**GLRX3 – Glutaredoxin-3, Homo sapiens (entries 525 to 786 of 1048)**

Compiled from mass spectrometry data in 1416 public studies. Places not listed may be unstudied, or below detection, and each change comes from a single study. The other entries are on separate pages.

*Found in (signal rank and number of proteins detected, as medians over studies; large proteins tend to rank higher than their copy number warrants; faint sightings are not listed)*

- MEG-01 cells  no. 1400 of 7300 (2 studies, 800 to 2100)
- pancreatic cancer cells  no. 1300 of 6300 (3 studies, 210 to 2300)
- vertebra  no. 1300 of 5700 (1 study)
- alveolar type 2 epithelial cells  no. 870 of 2600 (1 study)
- C3A cells  no. 1000 of 3400 (1 study)
- Huh7 cells (Homo sapiens with Zika virus)  no. 730 of 1800 (1 study)
- CD34+ hematopoietic stem/progenitor cells  no. 1400 of 7000 (1 study)
- Ishikawa cells  no. 1300 of 5400 (2 studies, 1100 to 1400)
- sputum  no. 810 of 2200 (2 studies, 630 to 990)
- OSU-CLL cells  no. 500 of 840 (1 study)
- diffuse intrinsic pontine glioma cells  no. 880 of 2600 (1 study)
- exocrine pancreas  no. 1300 of 5800 (2 studies, 860 to 1800)
- ALL-SIL cells  no. 1000 of 3300 (1 study)
- BT-474 cells  no. 1300 of 5800 (4 studies, 700 to 2900)
- induced regulatory T cells  no. 1000 of 3500 (1 study)
- PNT1A cells  no. 1300 of 5300 (1 study)
- monocyte-derived mature dendritic cells (Homo sapiens with Human alphaherpesvirus 2)  no. 1100 of 3900 (1 study)
- thymus  no. 970 of 3100 (1 study)
- BT12 cells  no. 850 of 2400 (1 study)
- bronchoalveolar lavage fluid  no. 750 of 1800 (1 study)
- urinary bladder  no. 1200 of 4600 (1 study)
- tonsil  no. 1300 of 5000 (1 study)
- double-positive cells  no. 1300 of 5800 (1 study)
- monocyte-derived mature dendritic cells (Homo sapiens with Human alphaherpesvirus 1)  no. 1100 of 3900 (1 study)
- pancreatic tumor  no. 1600 of 8200 (2 studies, 1500 to 1700)
- CD8+ T cells  no. 910 of 2600 (3 studies, 770 to 1100)
- MUTZ-3 cells  no. 1200 of 4200 (1 study)
- lymphoblastoid cells  no. 1100 of 3600 (2 studies, 840 to 1300)
- ARPE-19 cells  no. 1400 of 6600 (2 studies, 660 to 2200)
- internal thoracic artery endothelial cells  no. 990 of 3000 (1 study)
- Hs 578T cells  no. 1400 of 5600 (2 studies, 660 to 2100)
- iPSC-derived podocytes  no. 1100 of 3400 (1 study)
- cortical organoids  no. 1300 of 4900 (4 studies, 920 to 1600)
- surgical drain fluid  no. 740 of 1700 (1 study)
- hTERT-BJ-5ta fibroblasts  no. 880 of 2300 (1 study)
- colorectal cancer organoids  no. 1200 of 4600 (4 studies, 640 to 1700)
- induced hepatocytes  no. 1400 of 5900 (1 study)
- esophagus  no. 1100 of 3400 (5 studies, 750 to 1300)
- neural stem cell spheroids  no. 940 of 2600 (1 study)
- stem cell-derived islets  no. 1300 of 4700 (1 study)
- germinal vesicle oocytes  no. 1400 of 6000 (1 study)
- 2-cell embryo  no. 1400 of 6100 (1 study)
- olfactory neuroepithelial cells  no. 1000 of 2900 (1 study)
- CHLA-266 cells  no. 980 of 2700 (1 study)
- OV231 cells  no. 1600 of 7200 (1 study)
- NCI-H838 cells  no. 1100 of 3100 (1 study)
- KM12 cells  no. 1400 of 5500 (2 studies, 1300 to 1500)
- chronic lymphocytic leukemia cells  no. 1200 of 3800 (3 studies, 870 to 1400)
- monocyte-derived mature dendritic cells  no. 1200 of 3900 (1 study)
- skin-derived mast cells  no. 1200 of 4100 (1 study)
- astrocytes (Homo sapiens with Human immunodeficiency virus 1 with Severe acute respiratory syndrome coronavirus 2)  no. 1400 of 5600 (1 study)
- T47D cells  no. 1200 of 4300 (8 studies, middle half 650 to 1700)
- myoblasts  no. 990 of 2700 (2 studies, 920 to 1100)
- gingiva  no. 730 of 1400 (1 study)
- dermal interstitial fluid  no. 690 of 1300 (1 study)
- myotubes  no. 1100 of 3500 (2 studies, 1100 to 1200)
- endometrial stromal cells  no. 690 of 1300 (1 study)
- mammary xenograft tumor (Homo sapiens with Mus musculus)  no. 1700 of 8100 (1 study)
- foreskin fibroblasts  no. 1100 of 3000 (3 studies, 820 to 1200)
- neurons  no. 1500 of 5800 (1 study)
- CD34+ bone marrow cells  no. 1300 of 4100 (1 study)
- SK-N-SH cells  no. 1100 of 3300 (1 study)
- iPSC-derived microglia  no. 1400 of 4800 (4 studies, 1200 to 1400)
- HFF-1 cells (Homo sapiens with Monkeypox virus)  no. 1100 of 3000 (1 study)
- liver spheroids  no. 1500 of 5900 (1 study)
- skull  no. 1400 of 5100 (1 study)
- platelets  no. 1100 of 3300 (6 studies, 760 to 1600)
- IMR-32 cells  no. 1100 of 3200 (1 study)
- BT-549 cells  no. 1500 of 5900 (4 studies, 490 to 2700)
- astrocytes  no. 1200 of 4000 (3 studies, 690 to 1500)
- adipocytes  no. 1200 of 3700 (2 studies, 740 to 1700)
- 92-1 cells  no. 1100 of 2900 (1 study)
- pancreatic β-like cell spheroids  no. 980 of 2400 (1 study)
- tear fluid  no. 1000 of 2700 (6 studies, 530 to 1200)
- skin  no. 1200 of 3400 (10 studies, middle half 920 to 1600)
- SU-DIPGXIII cells  no. 1000 of 2600 (1 study)
- HFE145 cells  no. 990 of 2400 (1 study)
- MKL-1 cells (Homo sapiens with Merkel cell polyomavirus)  no. 1300 of 3900 (1 study)
- VM-Cub-1 cells  no. 990 of 2400 (1 study)
- C-33 A cells  no. 750 of 1400 (1 study)
- left ventricle  no. 1400 of 5000 (5 studies, 1100 to 1800)
- lung  no. 1400 of 4700 (7 studies, 820 to 2000)
- spleen  no. 1200 of 3200 (1 study)
- cartilage chondrocytes  no. 1100 of 3100 (1 study)
- ABC-1 cells  no. 1200 of 3300 (1 study)
- umbilical cord blood  no. 960 of 2200 (1 study)
- bone marrow mesenchymal stromal cells  no. 1400 of 4800 (2 studies, 1000 to 1800)
- peripheral blood leukemia cells  no. 1600 of 5600 (3 studies, 1500 to 2100)
- colon  no. 1400 of 4300 (6 studies, 1300 to 1800)
- semen  no. 880 of 1800 (1 study)
- RMG-1 cells  no. 1100 of 2500 (1 study)
- blastocyst  no. 1600 of 5800 (1 study)
- glioblastoma stem cells  no. 1200 of 3400 (1 study)
- hepatic stellate cells  no. 1700 of 6400 (1 study)
- KBM-7 cells  no. 1800 of 7500 (1 study)
- QBI-293 cells  no. 1800 of 7000 (1 study)
- Huh7 cells (Homo sapiens with Dengue virus)  no. 910 of 1800 (1 study)
- oral squamous cell carcinoma  no. 1400 of 4600 (1 study)
- iPSC-derived retinal pigment epithelium  no. 1900 of 7600 (1 study)
- B cells  no. 1200 of 2900 (3 studies, 630 to 2300)
- AMO-1 cells  no. 1400 of 3900 (2 studies, 1100 to 1600)
- articular chondrocytes  no. 1800 of 7200 (1 study)
- intestinal organoid monolayers (Homo sapiens with microbial community)  no. 1700 of 6300 (1 study)
- cardiac microtissue  no. 1200 of 3300 (1 study)
- colon submucosa/wall  no. 1200 of 3000 (1 study)
- SGBS preadipocytes  no. 1100 of 2600 (1 study)
- breast cell lines  no. 1100 of 2300 (1 study)
- MDA-MB-231-LM2 cells  no. 1600 of 5600 (1 study)
- iPSC-derived cortical neurons  no. 1600 of 5500 (2 studies, 1300 to 1900)
- nasal epithelium ALI culture  no. 1500 of 4300 (1 study)
- brown adipocytes  no. 1200 of 3100 (1 study)
- podocytes  no. 1200 of 2700 (2 studies, 770 to 1500)
- thrombus  no. 940 of 1800 (2 studies, 820 to 1100)
- soleus muscle  no. 1300 of 3600 (1 study)
- iPSC-derived neural stem cells (Homo sapiens with Dengue virus)  no. 860 of 1500 (1 study)
- nasal epithelium ALI culture (Homo sapiens with Severe acute respiratory syndrome coronavirus 2)  no. 1500 of 4300 (1 study)
- right atrium  no. 1600 of 5200 (2 studies, 1500 to 1700)
- kidney organoids  no. 1400 of 3800 (2 studies, 1100 to 1700)
- skeletal muscle  no. 1200 of 2700 (11 studies, middle half 1100 to 1300)
- monocytes  no. 1200 of 2900 (4 studies, 950 to 1500)
- synovial membrane  no. 1900 of 7000 (1 study)
- cytotrophoblast progenitor cells  no. 1200 of 2900 (1 study)
- colorectal adenoma  no. 1600 of 5200 (2 studies, 1400 to 1800)
- mural thrombus  no. 940 of 1700 (1 study)
- breast tumor  no. 1400 of 3700 (6 studies, 1000 to 2000)
- bone marrow stromal stem cells  no. 1400 of 3700 (1 study)
- osteosarcoma cells  no. 1900 of 7100 (1 study)
- patient-derived glioblastoma cells  no. 1400 of 4100 (1 study)
- type 2 skeletal muscle fibers  no. 990 of 1900 (1 study)
- acute myeloid leukemia cells  no. 1500 of 4300 (1 study)
- BJ fibroblasts  no. 1100 of 2500 (1 study)
- hepatocytes  no. 1500 of 4100 (7 studies, 930 to 2200)
- valve interstitial cells  no. 2000 of 7600 (1 study)
- epidermis  no. 1100 of 2200 (2 studies, 940 to 1200)
- K029A cells  no. 1900 of 6600 (1 study)
- pancreatic tumor epithelium  no. 1300 of 3200 (1 study)
- skull bone marrow  no. 1500 of 4300 (1 study)
- low-density neutrophils  no. 1300 of 3200 (1 study)
- iPSC-derived neural cells  no. 2100 of 8300 (1 study)
- SiHa cells  no. 890 of 1400 (1 study)
- pancreatic neuroendocrine neoplasm  no. 2000 of 7000 (1 study)
- prefrontal cortex  no. 2200 of 8500 (1 study)
- macrophages  no. 1400 of 3600 (2 studies, 1200 to 1600)
- iPSC-derived neural stem cells  no. 920 of 1500 (1 study)
- skeletal muscle fibers  no. 1100 of 2300 (4 studies, 990 to 2000)
- colon mucosa  no. 1500 of 3700 (4 studies, 1200 to 1600)
- VCaP cells  no. 1900 of 6300 (2 studies, 1700 to 2100)
- left atrium  no. 1700 of 5300 (1 study)
- melanoma  no. 2000 of 7300 (3 studies, 730 to 2100)
- ovarian carcinoma  no. 1600 of 4400 (1 study)
- Merkel cell carcinoma xenograft tumor (Homo sapiens with Mus musculus)  no. 2500 of 11000 (1 study)
- CD3+ T cells  no. 1300 of 3100 (1 study)
- 451Lu cells  no. 1500 of 4000 (1 study)
- teratoma  no. 1400 of 3400 (1 study)
- breast  no. 1800 of 5900 (3 studies, 1300 to 2100)
- carotid atherosclerotic plaque  no. 1600 of 4400 (1 study)
- temporal cortex  no. 1700 of 4800 (2 studies, 1400 to 2000)
- iPSC-derived neural stem cells (Homo sapiens with Zika virus)  no. 940 of 1500 (1 study)
- brainstem organoids  no. 1300 of 3000 (1 study)
- SF188 cells  no. 1300 of 2800 (1 study)
- differentiated neurons  no. 1400 of 3200 (1 study)
- drain fluid  no. 940 of 1500 (1 study)
- aortic valve  no. 1500 of 3800 (1 study)
- NCH82 cells  no. 1300 of 2600 (1 study)
- mature monocyte-derived dendritic cells  no. 1500 of 3800 (1 study)
- NUGC-4 cells  no. 1200 of 2300 (1 study)
- brainstem  no. 1600 of 4000 (1 study)
- skeletal muscle myotubes  no. 1500 of 3400 (2 studies)
- JJN-3 cells  no. 2300 of 8400 (1 study)
- placenta  no. 1000 of 1600 (3 studies, 960 to 1200)
- nasal secretions  no. 950 of 1400 (1 study)
- pelvis  no. 1900 of 5400 (1 study)
- patient-derived tumoroids  no. 2100 of 6600 (1 study)
- HK-2 cells  no. 1700 of 4600 (2 studies, 1000 to 2400)
- nasal mucosa  no. 1600 of 4000 (1 study)
- giant cell tumor of bone cells  no. 2200 of 7000 (1 study)
- kidney cortex  no. 2000 of 6200 (1 study)
- amniotic fluid cells  no. 1300 of 2700 (1 study)
- prostate tumor xenograft  no. 1000 of 1500 (1 study)
- QH cells  no. 1500 of 3500 (1 study)
- epidermal keratinocytes  no. 1400 of 2900 (3 studies, 360 to 1500)
- high-grade glioma  no. 1500 of 3500 (2 studies, 570 to 2500)
- regulatory T cells  no. 1500 of 3100 (1 study)
- kidney  no. 1700 of 4200 (4 studies, 1600 to 1900)
- monocytes (Homo sapiens with Zika virus)  no. 1400 of 2800 (1 study)
- infected red blood cells (Plasmodium falciparum with Homo sapiens)  no. 1100 of 1900 (1 study)
- adrenal gland  no. 2200 of 6900 (2 studies, 1100 to 3300)
- VL-17A cells  no. 2100 of 6100 (1 study)
- OMM2.3 cells  no. 1500 of 3300 (1 study)
- duodenum  no. 1000 of 1500 (1 study)
- substantia nigra  no. 1900 of 5000 (2 studies, 1500 to 2300)
- pancreatic tumor stroma  no. 1200 of 1900 (1 study)
- liver  no. 1900 of 4800 (17 studies, middle half 1300 to 2000)
- pancreas  no. 1600 of 3600 (6 studies, 1100 to 2700)
- UPMM3 cells  no. 1500 of 3200 (1 study)
- peripheral blood AML blasts  no. 2000 of 5500 (1 study)
- myospheres  no. 1300 of 2500 (1 study)
- glioblastoma tumor  no. 1500 of 3100 (1 study)
- oral squamous cell carcinoma tissue  no. 1100 of 1700 (1 study)
- type 1 skeletal muscle fibers  no. 1200 of 1900 (1 study)
- monocyte-derived dendritic cells  no. 1300 of 2100 (1 study)
- osteoblasts  no. 2300 of 7100 (1 study)
- conventional CD4+ T cells  no. 1500 of 3000 (1 study)
- rectal cancer  no. 1800 of 4000 (1 study)
- bone marrow leukemic blasts  no. 1300 of 2200 (1 study)
- pheochromocytoma cells  no. 1700 of 3600 (1 study)
- adipose tissue mast cells  no. 1500 of 3000 (1 study)
- pancreatic islets  no. 1900 of 4700 (3 studies, 1900 to 2400)
- UPMM2 cells  no. 1500 of 3000 (1 study)
- NLF cells  no. 1700 of 3600 (1 study)
- honeycomb cyst airway  no. 1700 of 3500 (1 study)
- fibroblastic foci  no. 1500 of 2700 (1 study)
- pancreatic ductal adenocarcinoma xenograft (Homo sapiens with Mus musculus)  no. 1500 of 2800 (1 study)
- left ventricle myocardium  no. 1500 of 2700 (1 study)
- hippocampus  no. 1800 of 4100 (2 studies, 1200 to 2400)
- CD4+ CAR-T cells  no. 2000 of 5100 (1 study)
- NCI-H929 cells  no. 2600 of 8500 (1 study)
- dorsolateral prefrontal cortex  no. 1500 of 2800 (1 study)
- ileum  no. 1700 of 3500 (1 study)
- amnion  no. 1300 of 2100 (1 study)
- exocrine pancreas parenchyma  no. 2200 of 5900 (1 study)
- frontal cortex  no. 1900 of 4100 (3 studies, 1600 to 4000)
- pelvis bone marrow  no. 2100 of 5500 (1 study)
- skin mast cells  no. 1600 of 2900 (1 study)
- BT-20 cells  no. 2300 of 6000 (2 studies, 1100 to 3500)
- vertebra bone marrow  no. 2200 of 5400 (1 study)
- peripheral blood leukocytes  no. 1900 of 4100 (1 study)
- H226 cells  no. 1700 of 3100 (1 study)
- HepaRG cells  no. 1400 of 2200 (2 studies, 1400 to 1500)
- stratum corneum  no. 1800 of 3500 (1 study)
- blood neutrophils  no. 1900 of 4000 (7 studies, 1100 to 2700)
- bone marrow plasma cells  no. 2200 of 4900 (2 studies, 2000 to 2300)
- femoral artery  no. 1900 of 3600 (1 study)
- paraganglioma  no. 1800 of 3500 (1 study)
- pleura  no. 2300 of 5500 (1 study)
- heart  no. 1800 of 3500 (4 studies, 1000 to 2500)
- brain  no. 2300 of 5700 (2 studies, 1800 to 2900)
- pancreatic stroma  no. 1400 of 2000 (1 study)
- olfactory bulb  no. 1600 of 2700 (1 study)
- white matter  no. 1900 of 3600 (3 studies, 930 to 3100)
- midbrain organoids  no. 2100 of 4400 (2 studies, 1100 to 3100)
- ventricular zone  no. 1600 of 2600 (1 study)
- sensorimotor cortex  no. 1800 of 3200 (1 study)
- retinal pigment epithelium  no. 2700 of 7100 (1 study)
- visceral adipose tissue  no. 1500 of 2400 (2 studies, 1400 to 1700)
- premotor cortex  no. 2000 of 3700 (1 study)
- iPSC-derived cardioids  no. 2200 of 4600 (1 study)
- myocardium  no. 1700 of 2800 (1 study)
- intermediate monocytes  no. 2100 of 4100 (1 study)
- infrarenal aorta  no. 1600 of 2300 (1 study)
- neutrophils  no. 1800 of 3100 (4 studies, 1300 to 1900)
- thyroid gland  no. 2100 of 4100 (2 studies, 1800 to 2400)
- right ventricle myocardium  no. 1700 of 2600 (1 study)
- kidney tubulointerstitium  no. 2800 of 6800 (1 study)
- cerebellum  no. 1900 of 3300 (3 studies, 1900 to 2400)
- cultured adipocytes  no. 2600 of 6000 (1 study)
- mitral valve  no. 1900 of 3000 (1 study)
- PEO1 cells  no. 2700 of 6300 (1 study)
- CHME3 cells  no. 2100 of 3800 (1 study)
- anus  no. 1700 of 2600 (1 study)
- NBL-S cells  no. 2200 of 3900 (1 study)
- metastatic pancreatic ductal adenocarcinoma tumor  no. 2900 of 7000 (1 study)